# Cavia porcellus Tubulin-specific chaperone A (TBCA)

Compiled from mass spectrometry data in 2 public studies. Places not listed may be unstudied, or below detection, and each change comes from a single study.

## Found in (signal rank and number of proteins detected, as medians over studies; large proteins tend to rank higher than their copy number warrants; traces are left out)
• retina  rank 1200 of 6600 (1 study)
• sclera  rank 1400 of 6100 (1 study)
• choroid  rank 1700 of 6700 (1 study)

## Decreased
• left ventricle free wall of guinea pig hearts; aortic constriction plus isoproterenol heart failure vs sham control: 1.4× (n=4)